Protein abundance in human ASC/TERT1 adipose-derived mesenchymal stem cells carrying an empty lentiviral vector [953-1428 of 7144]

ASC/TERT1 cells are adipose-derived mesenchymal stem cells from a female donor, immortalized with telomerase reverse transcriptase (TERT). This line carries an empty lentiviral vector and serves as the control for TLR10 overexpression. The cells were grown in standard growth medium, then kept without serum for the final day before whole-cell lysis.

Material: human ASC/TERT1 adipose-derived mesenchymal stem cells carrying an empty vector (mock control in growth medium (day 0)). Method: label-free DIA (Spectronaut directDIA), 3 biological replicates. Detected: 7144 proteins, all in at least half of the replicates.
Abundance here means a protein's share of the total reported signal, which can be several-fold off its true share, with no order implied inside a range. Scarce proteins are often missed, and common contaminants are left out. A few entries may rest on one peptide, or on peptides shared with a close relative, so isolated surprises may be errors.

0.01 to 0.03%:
symbol	accession	protein
ACO1	P21399	Cytoplasmic aconitate hydratase
ACOT1	Q86TX2	Acyl-coenzyme A thioesterase 1
ACSL3	O95573	Fatty acid CoA ligase Acsl3
ACTBL2	Q562R1	Beta-actin-like protein 2
ADAR	P55265	Double-stranded RNA-specific adenosine deaminase
ADD1	P35611	Alpha-adducin
ADI1	Q9BV57	Acireductone dioxygenase
AGFG1	P52594	Arf-GAP domain and FG repeat-containing protein 1
AHCYL1	O43865	S-adenosylhomocysteine hydrolase-like protein 1
AIMP2	Q13155	Aminoacyl tRNA synthase complex-interacting multifunctional protein 2
AK3	Q9UIJ7	GTP:AMP phosphotransferase AK3, mitochondrial
AK4	P27144	Adenylate kinase 4, mitochondrial
ALYREF	Q86V81	THO complex subunit 4
AP3D1	O14617	AP-3 complex subunit delta-1
ARF6	P62330	ADP-ribosylation factor 6
ARL8B	Q9NVJ2	ADP-ribosylation factor-like protein 8B
ASAH1	Q13510	Acid ceramidase
ASAP1	Q9ULH1	Arf-GAP with SH3 domain, ANK repeat and PH domain-containing protein 1
ASS1	P00966	Argininosuccinate synthase
ATAD3A	Q9NVI7	ATPase family AAA domain-containing protein 3A
ATP2B4	P23634	Plasma membrane calcium-transporting ATPase 4
ATP5F1EP2	Q5VTU8	ATP synthase subunit epsilon-like protein, mitochondrial
ATP5ME	P56385	ATP synthase F(0) complex subunit e, mitochondrial
ATP5MF	P56134	ATP synthase F(0) complex subunit f, mitochondrial
ATP6V1A	P38606	V-type proton ATPase catalytic subunit A
ATP6V1H	Q9UI12	V-type proton ATPase subunit H
BCAP29	Q9UHQ4	B-cell receptor-associated protein 29
BLVRA	P53004	Biliverdin reductase A
BUB3	O43684	Mitotic checkpoint protein BUB3
CANX	P27824	Calnexin
CBX3	Q13185	Chromobox protein homolog 3
CCDC124	Q96CT7	Coiled-coil domain-containing protein 124
CCDC50	Q8IVM0	Coiled-coil domain-containing protein 50
CD81	P60033	CD81 antigen
CEP170	Q5SW79	Centrosomal protein of 170 kDa
CLASP2	O75122	CLIP-associating protein 2
CNP	P09543	2',3'-cyclic-nucleotide 3'-phosphodiesterase
COL5A1	P20908	Collagen alpha-1(V) chain
COPS5	Q92905	COP9 signalosome complex subunit 5
COPS8	Q99627	COP9 signalosome complex subunit 8
COQ6	Q9Y2Z9	Ubiquinone biosynthesis monooxygenase COQ6, mitochondrial
CORO1B	Q9BR76	Coronin-1B
COX6B1	P14854	Cytochrome c oxidase subunit 6B1
CPPED1	Q9BRF8	Serine/threonine-protein phosphatase CPPED1
CPSF6	Q16630	Cleavage and polyadenylation specificity factor subunit 6
CRABP2	P29373	Cellular retinoic acid-binding protein 2
CRAT	P43155	Carnitine O-acetyltransferase
CRYZ	Q08257	Quinone oxidoreductase
CSK	P41240	Tyrosine-protein kinase CSK
CSRP2	Q16527	Cysteine and glycine-rich protein 2
CTNNA1	P35221	Catenin alpha-1
CTPS1	P17812	CTP synthase 1
CTSA	P10619	Lysosomal protective protein
CTSC	P53634	Dipeptidyl peptidase 1
CTSK	P43235	Cathepsin K
CUL4B	Q13620	Cullin-4B
CYBRD1	Q53TN4	Plasma membrane ascorbate-dependent reductase CYBRD1
CYFIP1	Q7L576	Cytoplasmic FMR1-interacting protein 1
DAP	P51397	Death-associated protein 1
DCN	P07585	Decorin
DCTN1	Q14203	Dynactin subunit 1
DCTN3	O75935	Dynactin subunit 3
DDAH1	O94760	N(G),N(G)-dimethylarginine dimethylaminohydrolase 1
DDX1	Q92499	ATP-dependent RNA helicase DDX1
DHX15	O43143	ATP-dependent RNA helicase DHX15
DNAJA1	P31689	DnaJ homolog subfamily A member 1
DNAJA2	O60884	DnaJ homolog subfamily A member 2
DNAJB1	P25685	DnaJ homolog subfamily B member 1
DNASE2	O00115	Deoxyribonuclease-2-alpha
DPM1	O60762	Dolichol-phosphate mannosyltransferase subunit 1
DPP3	Q9NY33	Dipeptidyl peptidase 3
DPP7	Q9UHL4	Dipeptidyl peptidase 2
DTYMK	P23919	Thymidylate kinase
DYNC1LI1	Q9Y6G9	Cytoplasmic dynein 1 light intermediate chain 1
DYNLL2	Q96FJ2	Dynein light chain 2, cytoplasmic
ECI2	O75521	Enoyl-CoA delta isomerase 2
EDF1	O60869	Endothelial differentiation-related factor 1
EFHD1	Q9BUP0	EF-hand domain-containing protein D1
EHD2	Q9NZN4	EH domain-containing protein 2
EHD3	Q9NZN3	EH domain-containing protein 3
EIF2AK2	P19525	Interferon-induced, double-stranded RNA-activated protein kinase
EIF3J	O75822	Eukaryotic translation initiation factor 3 subunit J
EIF3M	Q7L2H7	Eukaryotic translation initiation factor 3 subunit M
EIF4A2	Q14240	Eukaryotic initiation factor 4A-II
EIF5B	O60841	Eukaryotic translation initiation factor 5B
ENAH	Q8N8S7	Protein enabled homolog
EPB41L3	Q9Y2J2	Band 4.1-like protein 3
ERLIN2	O94905	Erlin-2
ESD	P10768	S-formylglutathione hydrolase
FAP	Q12884	Prolyl endopeptidase FAP
FARSA	Q9Y285	Phenylalanine--tRNA ligase alpha subunit
FLII	Q13045	Protein flightless-1 homolog
G3BP1	Q13283	Ras GTPase-activating protein-binding protein 1
GCSH	P23434	Glycine cleavage system H protein, mitochondrial
GFPT1	Q06210	Glutamine--fructose-6-phosphate aminotransferase [isomerizing] 1
GFUS	Q13630	GDP-L-fucose synthase
GGCT	O75223	Gamma-glutamylcyclotransferase
GMPS	P49915	GMP synthase [glutamine-hydrolyzing]
GPD2	P43304	Glycerol-3-phosphate dehydrogenase, mitochondrial
GPS1	Q13098	COP9 signalosome complex subunit 1
GPX8	Q8TED1	Probable glutathione peroxidase 8
GSTM2	P28161	Glutathione S-transferase Mu 2
GYG1	P46976	Glycogenin-1
H2AZ1/H2AZ2	P0C0S5	Histone H2A.Z
HDAC2	Q92769	Histone deacetylase 2
HDGFL2	Q7Z4V5	Hepatoma-derived growth factor-related protein 2
HEBP2	Q9Y5Z4	Heme-binding protein 2
HECTD1	Q9ULT8	E3 ubiquitin-protein ligase HECTD1
HGS	O14964	Hepatocyte growth factor-regulated tyrosine kinase substrate
HMGB1	P09429	High mobility group protein B1
HMGN2	P05204	Non-histone chromosomal protein HMG-17
HNRNPA0	Q13151	Heterogeneous nuclear ribonucleoprotein A0
HPCAL1	P37235	Hippocalcin-like protein 1
HSBP1	O75506	Heat shock factor-binding protein 1
HYPK	Q9NX55	Huntingtin-interacting protein K
IGF2BP3	O00425	Insulin-like growth factor 2 mRNA-binding protein 3
IGF2R	P11717	Cation-independent mannose-6-phosphate receptor
ISG15	P05161	Ubiquitin-like protein ISG15
ITGA1	P56199	Integrin alpha-1
ITGA2	P17301	Integrin alpha-2
JPT2	Q9H910	Jupiter microtubule associated homolog 2
KANSL1L	A0AUZ9	KAT8 regulatory NSL complex subunit 1-like protein
KLC1	Q07866	Kinesin light chain 1
KPNA6	O60684	Importin subunit alpha-7
LAMTOR2	Q9Y2Q5	Ragulator complex protein LAMTOR2
LAMTOR3	Q9UHA4	Ragulator complex protein LAMTOR3
LMO7	Q8WWI1	LIM domain only protein 7
LRP2	P98164	Low-density lipoprotein receptor-related protein 2
LRRK1	Q38SD2	Leucine-rich repeat serine/threonine-protein kinase 1
LSM8	O95777	U6 snRNA-associated Sm-like protein LSm8
MAPK1	P28482	Mitogen-activated protein kinase 1
MARS1	P56192	Methionine--tRNA ligase, cytoplasmic
MAT2A	P31153	S-adenosylmethionine synthase isoform type-2
MCTS1	Q9ULC4	Malignant T-cell-amplified sequence 1
ME1	P48163	NADP-dependent malic enzyme
METAP1	P53582	Methionine aminopeptidase 1
METAP2	P50579	Methionine aminopeptidase 2
MOB1B/MOB1A	Q7L9L4	MOB kinase activator 1B
MOGS	Q13724	Mannosyl-oligosaccharide glucosidase
MRC2	Q9UBG0	C-type mannose receptor 2
MT1E	P04732	Metallothionein-1E
MTAP	Q13126	S-methyl-5'-thioadenosine phosphorylase
MTCH2	Q9Y6C9	Mitochondrial carrier homolog 2
MYH10	P35580	Myosin-10
NAA16	Q6N069	N-alpha-acetyltransferase 16, NatA auxiliary subunit
NDUFA13	Q9P0J0	NADH dehydrogenase [ubiquinone] 1 alpha subcomplex subunit 13
NDUFB10	O96000	NADH dehydrogenase [ubiquinone] 1 beta subcomplex subunit 10
NDUFS1	P28331	NADH-ubiquinone oxidoreductase 75 kDa subunit, mitochondrial
NDUFV1	P49821	NADH dehydrogenase [ubiquinone] flavoprotein 1, mitochondrial
NDUFV2	P19404	NADH dehydrogenase [ubiquinone] flavoprotein 2, mitochondrial
NLN	Q9BYT8	Neurolysin, mitochondrial
NOMO2	Q5JPE7	BOS complex subunit NOMO2
NOP56	O00567	Nucleolar protein 56
NPLOC4	Q8TAT6	Nuclear protein localization protein 4 homolog
NQO1	P15559	NAD(P)H dehydrogenase [quinone] 1
NSDHL	Q15738	Sterol-4-alpha-carboxylate 3-dehydrogenase, decarboxylating
NUDCD1	Q96RS6	NudC domain-containing protein 1
NUDT21	O43809	Cleavage and polyadenylation specificity factor subunit 5
NUDT5	Q9UKK9	ADP-sugar pyrophosphatase
NUMA1	Q14980	Nuclear mitotic apparatus protein 1
NUP62	P37198	Nuclear pore glycoprotein p62
OAT	P04181	Ornithine aminotransferase, mitochondrial
OGDH	Q02218	2-oxoglutarate dehydrogenase complex component E1
OGFOD3	Q6PK18	2-oxoglutarate and iron-dependent oxygenase domain-containing protein 3
OXSR1	O95747	Serine/threonine-protein kinase OSR1
P3H3	Q8IVL6	Prolyl 3-hydroxylase 3
PAPSS2	O95340	Bifunctional 3'-phosphoadenosine 5'-phosphosulfate synthase 2
PARVA	Q9NVD7	Alpha-parvin
PCK2	Q16822	Phosphoenolpyruvate carboxykinase [GTP], mitochondrial
PCNP	Q8WW12	PEST proteolytic signal-containing nuclear protein
PCYOX1	Q9UHG3	Prenylcysteine oxidase 1
PCYT1A	P49585	Choline-phosphate cytidylyltransferase A
PDCD6	O75340	Programmed cell death protein 6
PDGFRB	P09619	Platelet-derived growth factor receptor beta
PDLIM5	Q96HC4	PDZ and LIM domain protein 5
PFDN2	Q9UHV9	Prefoldin subunit 2
PFDN5	Q99471	Prefoldin subunit 5
PHPT1	Q9NRX4	14 kDa phosphohistidine phosphatase
PNP	P00491	Purine nucleoside phosphorylase
POFUT1	Q9H488	GDP-fucose protein O-fucosyltransferase 1
PPA2	Q9H2U2	Inorganic pyrophosphatase 2, mitochondrial
PPIF	P30405	Peptidyl-prolyl cis-trans isomerase F, mitochondrial
PPIL1	Q9Y3C6	Peptidyl-prolyl cis-trans isomerase-like 1
PPP1R14B	Q96C90	Protein phosphatase 1 regulatory subunit 14B
PPP1R7	Q15435	Protein phosphatase 1 regulatory subunit 7
PRRC1	Q96M27	Protein PRRC1
PSMB2	P49721	Proteasome subunit beta type-2
PSMB4	P28070	Proteasome subunit beta type-4
PSMD1	Q99460	26S proteasome non-ATPase regulatory subunit 1
PSMD5	Q16401	26S proteasome non-ATPase regulatory subunit 5
PSMD9	O00233	26S proteasome non-ATPase regulatory subunit 9
PTBP3	O95758	Polypyrimidine tract-binding protein 3
PTPN1	P18031	Tyrosine-protein phosphatase non-receptor type 1
RAB10	P61026	Ras-related protein Rab-10
RAB18	Q9NP72	Ras-related protein Rab-18
RAD23B	P54727	UV excision repair protein RAD23 homolog B
RAI14	Q9P0K7	Ankycorbin
RALY	Q9UKM9	RNA-binding protein Raly
RANGAP1	P46060	Ran GTPase-activating protein 1
RAP1GDS1	P52306	Rap1 GTPase-GDP dissociation stimulator 1
RAP2B	P61225	Ras-related protein Rap-2b
RBM39	Q14498	RNA-binding protein 39
RBM4	Q9BWF3	RNA-binding protein 4
REXO2	Q9Y3B8	Oligoribonuclease, mitochondrial
RPA3	P35244	Replication protein A 14 kDa subunit
RPS5	P46782	Small ribosomal subunit protein uS7
RTRAF	Q9Y224	RNA transcription, translation and transport factor protein
SAFB	Q15424	Scaffold attachment factor B1
SAR1A	Q9NR31	Small COPII coat GTPase SAR1A
SARS1	P49591	Serine--tRNA ligase, cytoplasmic
SBDS	Q9Y3A5	Ribosome maturation protein SBDS
SCRN1	Q12765	Secernin-1
SDF4	Q9BRK5	45 kDa calcium-binding protein
SEC23IP	Q9Y6Y8	SEC23-interacting protein
SF3A3	Q12874	Splicing factor 3A subunit 3
SFXN1	Q9H9B4	Sideroflexin-1
SH3PXD2B	A1X283	SH3 and PX domain-containing protein 2B
SKIC3	Q6PGP7	Superkiller complex protein 3
SLC12A2	P55011	Solute carrier family 12 member 2
SLC1A5	Q15758	Neutral amino acid transporter B(0)
SLC25A1	P53007	Tricarboxylate transport protein, mitochondrial
SMS	P52788	Spermine synthase
SNRPB	P14678	Small nuclear ribonucleoprotein-associated proteins B and B'
SNRPE	P62304	Small nuclear ribonucleoprotein E
SNX12	Q9UMY4	Sorting nexin-12
SNX5	Q9Y5X3	Sorting nexin-5
SORD	Q00796	Sorbitol dehydrogenase
SPCS3	P61009	Signal peptidase complex subunit 3
SRP54	P61011	Signal recognition particle subunit SRP54
SRP72	O76094	Signal recognition particle subunit SRP72
SRRT	Q9BXP5	Serrate RNA effector molecule homolog
SRSF9	Q13242	Serine/arginine-rich splicing factor 9
SSR4	P51571	Translocon-associated protein subunit delta
SUCLG1	P53597	Succinate--CoA ligase [ADP/GDP-forming] subunit alpha, mitochondrial
SUPT16H	Q9Y5B9	FACT complex subunit SPT16
TAGLN	Q01995	Transgelin
TCEA1	P23193	Transcription elongation factor A protein 1
TMEM109	Q9BVC6	Voltage-gated monoatomic cation channel TMEM109
TNS3	Q68CZ2	Tensin-3
TOMM70	O94826	Mitochondrial import receptor subunit TOM70
TOP1	P11387	DNA topoisomerase 1
TP53BP1	Q12888	TP53-binding protein 1
TPP2	P29144	Tripeptidyl-peptidase 2
TRAP1	Q12931	Heat shock protein 75 kDa, mitochondrial
TTC1	Q99614	Tetratricopeptide repeat protein 1
TUBB3	Q13509	Tubulin beta-3 chain
TWF2	Q6IBS0	Twinfilin-2
UAP1	Q16222	UDP-N-acetylhexosamine pyrophosphorylase
UBA2	Q9UBT2	SUMO-activating enzyme subunit 2
UBA6	A0AVT1	Ubiquitin-like modifier-activating enzyme 6
UBE2Q1	Q7Z7E8	Ubiquitin-conjugating enzyme E2 Q1
UBTF	P17480	Nucleolar transcription factor 1
UFL1	O94874	E3 UFM1-protein ligase 1
UPF1	Q92900	Regulator of nonsense transcripts 1
UQCRC2	P22695	Cytochrome b-c1 complex subunit 2, mitochondrial
UQCRFS1	P47985	Cytochrome b-c1 complex subunit Rieske, mitochondrial
UROD	P06132	Uroporphyrinogen decarboxylase
USP10	Q14694	Ubiquitin carboxyl-terminal hydrolase 10
USP14	P54578	Ubiquitin carboxyl-terminal hydrolase 14
USP5	P45974	Ubiquitin carboxyl-terminal hydrolase 5
UVRAG	Q9P2Y5	UV radiation resistance-associated gene protein
VBP1	P61758	Prefoldin subunit 3
VTA1	Q9NP79	Vacuolar protein sorting-associated protein VTA1 homolog
WIPI1	Q5MNZ9	WD repeat domain phosphoinositide-interacting protein 1
YAP1	P46937	Transcriptional coactivator YAP1
YBX3	P16989	Y-box-binding protein 3
ZNF780B	Q9Y6R6	Zinc finger protein 780B

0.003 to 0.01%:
symbol	accession	protein name
ABCE1	P61221	ATP-binding cassette sub-family E member 1
ABHD14B	Q96IU4	Putative protein-lysine deacylase ABHD14B
ACOT2	P49753	Acyl-coenzyme A thioesterase 2, mitochondrial
ACOT9	Q9Y305	Acyl-coenzyme A thioesterase 9, mitochondrial
ACTA1	P68133	Actin, alpha skeletal muscle
ACY1	Q03154	Aminoacylase-1
ADSS2	P30520	Adenylosuccinate synthetase isozyme 2
AGO2	Q9UKV8	Protein argonaute-2
AHNAK2	Q8IVF2	Protein AHNAK2
ALDH18A1	P54886	Delta-1-pyrroline-5-carboxylate synthase
AP1M1	Q9BXS5	AP-1 complex subunit mu-1
ARFGAP1	Q8N6T3	ADP-ribosylation factor GTPase-activating protein 1
ARHGAP18	Q8N392	Rho GTPase-activating protein 18
ARHGDIB	P52566	Rho GDP-dissociation inhibitor 2
ARL2	P36404	ADP-ribosylation factor-like protein 2
ARPC1A	Q92747	Actin-related protein 2/3 complex subunit 1A
ATL3	Q6DD88	Atlastin-3
ATP5F1D	P30049	ATP synthase F(1) complex subunit delta, mitochondrial
ATP6V1E1	P36543	V-type proton ATPase subunit E 1
ATP6V1G1	O75348	V-type proton ATPase subunit G 1
BAALC	Q8WXS3	Brain and acute leukemia cytoplasmic protein
BAG2	O95816	BAG family molecular chaperone regulator 2
BDH2	Q9BUT1	Dehydrogenase/reductase SDR family member 6
BLMH	Q13867	Bleomycin hydrolase
BTF3	P20290	Transcription factor BTF3
CACNA2D1	P54289	Voltage-dependent calcium channel subunit alpha-2/delta-1
CARM1	Q86X55	Histone-arginine methyltransferase CARM1
CARS1	P49589	Cysteine--tRNA ligase, cytoplasmic
CBX5	P45973	Chromobox protein homolog 5
CCS	O14618	Copper chaperone for superoxide dismutase
CFDP1	Q9UEE9	Craniofacial development protein 1
CIRBP	Q14011	Cold-inducible RNA-binding protein
CLINT1	Q14677	Clathrin interactor 1
CMAS	Q8NFW8	N-acylneuraminate cytidylyltransferase
CNPY2	Q9Y2B0	Protein canopy homolog 2
COL14A1	Q05707	Collagen alpha-1(XIV) chain
COMT	P21964	Catechol O-methyltransferase
COPS2	P61201	COP9 signalosome complex subunit 2
CUL2	Q13617	Cullin-2
DHRS4	Q9BTZ2	Dehydrogenase/reductase SDR family member 4
DIAPH1	O60610	Protein diaphanous homolog 1
DKC1	O60832	H/ACA ribonucleoprotein complex subunit DKC1
DNAJB4	Q9UDY4	DnaJ homolog subfamily B member 4
DRG1	Q9Y295	Developmentally-regulated GTP-binding protein 1
DTD1	Q8TEA8	D-aminoacyl-tRNA deacylase 1
ECHS1	P30084	Enoyl-CoA hydratase, mitochondrial
ECI1	P42126	Enoyl-CoA delta isomerase 1, mitochondrial
EIF4B	P23588	Eukaryotic translation initiation factor 4B
EML4	Q9HC35	Echinoderm microtubule-associated protein-like 4
ENY2	Q9NPA8	Transcription and mRNA export factor ENY2
EPHX1	P07099	Epoxide hydrolase 1
FAH	P16930	Fumarylacetoacetase
FAM120A	Q9NZB2	Constitutive coactivator of PPAR-gamma-like protein 1
FAM162A	Q96A26	Protein FAM162A
FAM3C	Q92520	Protein FAM3C
FGF2	P09038	Fibroblast growth factor 2
FHL3	Q13643	Four and a half LIM domains protein 3
FMR1	Q06787	Fragile X messenger ribonucleoprotein 1
FSTL1	Q12841	Follistatin-related protein 1
FUCA1	P04066	Tissue alpha-L-fucosidase
FXR1	P51114	RNA-binding protein FXR1
G3BP2	Q9UN86	Ras GTPase-activating protein-binding protein 2
GALK1	P51570	Galactokinase
GCLM	P48507	Glutamate--cysteine ligase regulatory subunit
GMPPA	Q96IJ6	Mannose-1-phosphate guanylyltransferase regulatory subunit alpha
GNL3	Q9BVP2	Guanine nucleotide-binding protein-like 3
GOPC	Q9HD26	Golgi-associated PDZ and coiled-coil motif-containing protein
GRHPR	Q9UBQ7	Glyoxylate reductase/hydroxypyruvate reductase
GSTK1	Q9Y2Q3	Glutathione S-transferase kappa 1
GTF2I	P78347	General transcription factor II-I
H1-0	P07305	Histone H1.0
HCFC1	P51610	Host cell factor 1
HMGCL	P35914	Hydroxymethylglutaryl-CoA lyase, mitochondrial
HSD17B10	Q99714	3-hydroxyacyl-CoA dehydrogenase type-2
HUWE1	Q7Z6Z7	E3 ubiquitin-protein ligase HUWE1
IDE	P14735	Insulin-degrading enzyme
IFIT1	P09914	Antiviral innate immune response effector IFIT1
IFIT3	O14879	Interferon-induced protein with tetratricopeptide repeats 3
IL21	Q9HBE4	Interleukin-21
KANK2	Q63ZY3	KN motif and ankyrin repeat domain-containing protein 2
KCTD12	Q96CX2	BTB/POZ domain-containing protein KCTD12
KLK4	Q9Y5K2	Kallikrein-4
KTN1	Q86UP2	Kinectin
L3HYPDH	Q96EM0	Trans-3-hydroxy-L-proline dehydratase
LAMB1	P07942	Laminin subunit beta-1
LAMTOR1	Q6IAA8	Ragulator complex protein LAMTOR1
LETM1	O95202	Mitochondrial proton/calcium exchanger protein
LNPEP	Q9UIQ6	Leucyl-cystinyl aminopeptidase
LRPAP1	P30533	Alpha-2-macroglobulin receptor-associated protein
LRRC40	Q9H9A6	Leucine-rich repeat-containing protein 40
LSM2	Q9Y333	U6 snRNA-associated Sm-like protein LSm2
LSS	P48449	Lanosterol synthase
MAGOHB	Q96A72	Protein mago nashi homolog 2
MAP2K1	Q02750	Dual specificity mitogen-activated protein kinase kinase 1
MARCHF9	Q86YJ5	E3 ubiquitin-protein ligase MARCHF9
MCFD2	Q8NI22	Multiple coagulation factor deficiency protein 2
MCM3	P25205	DNA replication licensing factor MCM3
MCRIP1	C9JLW8	Mapk-regulated corepressor-interacting protein 1
MMP2	P08253	72 kDa type IV collagenase
MOXD1	Q6UVY6	DBH-like monooxygenase protein 1
MRPL45	Q9BRJ2	Large ribosomal subunit protein mL45
MRPL49	Q13405	Large ribosomal subunit protein mL49
MT-CO2	P00403	Cytochrome c oxidase subunit 2
MYG1	Q9HB07	MYG1 exonuclease
MYO1D	O94832	Unconventional myosin-Id
NAA50	Q9GZZ1	N-alpha-acetyltransferase 50
NCKAP1	Q9Y2A7	Nck-associated protein 1
NCKAP1L	P55160	Nck-associated protein 1-like
NDUFA5	Q16718	NADH dehydrogenase [ubiquinone] 1 alpha subcomplex subunit 5
NDUFAF2	Q8N183	NADH dehydrogenase [ubiquinone] 1 alpha subcomplex assembly factor 2
NDUFB11	Q9NX14	NADH dehydrogenase [ubiquinone] 1 beta subcomplex subunit 11, mitochondrial
NDUFB4	O95168	NADH dehydrogenase [ubiquinone] 1 beta subcomplex subunit 4
NDUFS8	O00217	NADH dehydrogenase [ubiquinone] iron-sulfur protein 8, mitochondrial
NFIX	Q14938	Nuclear factor 1 X-type
NOP2	P46087	28S rRNA (cytosine(4447)-C(5))-methyltransferase
NPC2	P61916	NPC intracellular cholesterol transporter 2
NTPCR	Q9BSD7	Cancer-related nucleoside-triphosphatase
NUCB2	P80303	Nucleobindin-2
NUDCD2	Q8WVJ2	NudC domain-containing protein 2
NUP155	O75694	Nuclear pore complex protein Nup155
NUP54	Q7Z3B4	Nucleoporin p54
NUP98	P52948	Nuclear pore complex protein Nup98-Nup96
OPTN	Q96CV9	Optineurin
OSBP	P22059	Oxysterol-binding protein 1
OSTC	Q9NRP0	Oligosaccharyltransferase complex subunit OSTC
PALM2AKAP2	Q9Y2D5	PALM2-AKAP2 fusion protein
PFAS	O15067	Phosphoribosylformylglycinamidine synthase
PGM5	Q15124	Phosphoglucomutase-like protein 5
PIK3C3	Q8NEB9	Phosphatidylinositol 3-kinase catalytic subunit type 3
PMPCB	O75439	Mitochondrial-processing peptidase subunit beta
PNN	Q9H307	Pinin
POFUT2	Q9Y2G5	GDP-fucose protein O-fucosyltransferase 2
POLR2B	P30876	DNA-directed RNA polymerase II subunit RPB2
POTEKP	Q9BYX7	Putative beta-actin-like protein 3
PPIH	O43447	Peptidyl-prolyl cis-trans isomerase H
PPP1R18	Q6NYC8	Phostensin
PPP3CA	Q08209	Protein phosphatase 3 catalytic subunit alpha
PPP6C	O00743	Serine/threonine-protein phosphatase 6 catalytic subunit
PRAF2	O60831	PRA1 family protein 2
PRCP	P42785	Lysosomal Pro-X carboxypeptidase
PRKAA1	Q13131	5'-AMP-activated protein kinase catalytic subunit alpha-1
PRKAR2A	P13861	cAMP-dependent protein kinase type II-alpha regulatory subunit
PRKCA	P17252	Protein kinase C alpha type
PRKRA	O75569	Interferon-inducible double-stranded RNA-dependent protein kinase activator A
PRNP	P04156	Major prion protein
PRPF31	Q8WWY3	U4/U6 small nuclear ribonucleoprotein Prp31
PRPF6	O94906	Pre-mRNA-processing factor 6
PSAT1	Q9Y617	Phosphoserine aminotransferase
PSMB8	P28062	Proteasome subunit beta type-8
PSMD11	O00231	26S proteasome non-ATPase regulatory subunit 11
PSMD12	O00232	26S proteasome non-ATPase regulatory subunit 12
PTPN11	Q06124	Tyrosine-protein phosphatase non-receptor type 11
PTX3	P26022	Pentraxin-related protein PTX3
PURB	Q96QR8	Transcriptional regulator protein Pur-beta
RAB1B	Q9H0U4	Ras-related protein Rab-1B
RAB5C	P51148	Ras-related protein Rab-5C
RBM12	Q9NTZ6	RNA-binding protein 12
RBM14	Q96PK6	RNA-binding protein 14
RBM8A	Q9Y5S9	RNA-binding protein 8A
RHOG	P84095	Rho-related GTP-binding protein RhoG
RMDN1	Q96DB5	Regulator of microtubule dynamics protein 1
ROCK2	O75116	Rho-associated protein kinase 2
RUFY1	Q96T51	RUN and FYVE domain-containing protein 1
SCAMP3	O14828	Secretory carrier-associated membrane protein 3
SDHB	P21912	Succinate dehydrogenase [ubiquinone] iron-sulfur subunit, mitochondrial
SEC14L2	O76054	SEC14-like protein 2
SF3B6	Q9Y3B4	Splicing factor 3B subunit 6
SH3GLB1	Q9Y371	Endophilin-B1
SNAP29	O95721	Synaptosomal-associated protein 29
SNRPC	P09234	U1 small nuclear ribonucleoprotein C
SNU13	P55769	NHP2-like protein 1
SNX2	O60749	Sorting nexin-2
SOD1	P00441	Superoxide dismutase [Cu-Zn]
SPARC	P09486	SPARC
SPATS2L	Q9NUQ6	SPATS2-like protein
SPG21	Q9NZD8	Maspardin
SPTLC1	O15269	Serine palmitoyltransferase 1
SQSTM1	Q13501	Sequestosome-1
SRP68	Q9UHB9	Signal recognition particle subunit SRP68
SRPRA	P08240	Signal recognition particle receptor subunit alpha
SRSF5	Q13243	Serine/arginine-rich splicing factor 5
SRSF6	Q13247	Serine/arginine-rich splicing factor 6
STAT2	P52630	Signal transducer and activator of transcription 2
STRAP	Q9Y3F4	Serine-threonine kinase receptor-associated protein
STT3A	P46977	Dolichyl-diphosphooligosaccharide--protein glycosyltransferase subunit STT3A
STX7	O15400	Syntaxin-7
SUGT1	Q9Y2Z0	Protein SGT1 homolog
TCOF1	Q13428	Treacle protein
TIMM13	Q9Y5L4	Mitochondrial import inner membrane translocase subunit Tim13
TMA7	Q9Y2S6	Translation machinery-associated protein 7
TMED7	Q9Y3B3	Transmembrane emp24 domain-containing protein 7
TMEM258	P61165	Dolichyl-diphosphooligosaccharide--protein glycosyltransferase subunit TMEM258
TMEM260	Q9NX78	Protein O-mannosyl-transferase TMEM260
TMX1	Q9H3N1	Thioredoxin-related transmembrane protein 1
TOP2B	Q02880	DNA topoisomerase 2-beta
TOR1AIP1	Q5JTV8	Torsin-1A-interacting protein 1
TPBG	Q13641	Trophoblast glycoprotein
TRIM5	Q9C035	Tripartite motif-containing protein 5
TRIOBP	Q9H2D6	TRIO and F-actin-binding protein
TRIR	Q9BQ61	Telomerase RNA component interacting RNase
TRMT112	Q9UI30	Multifunctional methyltransferase subunit TRM112-like protein
TWF1	Q12792	Twinfilin-1
UBAP2L	Q14157	Ubiquitin-associated protein 2-like
UBR4	Q5T4S7	E3 ubiquitin-protein ligase UBR4
VAPA	Q9P0L0	Vesicle-associated membrane protein-associated protein A
VASP	P50552	Vasodilator-stimulated phosphoprotein
WDR12	Q9GZL7	Ribosome biogenesis protein WDR12
XPOT	O43592	Exportin-T
YIPF5	Q969M3	Protein YIPF5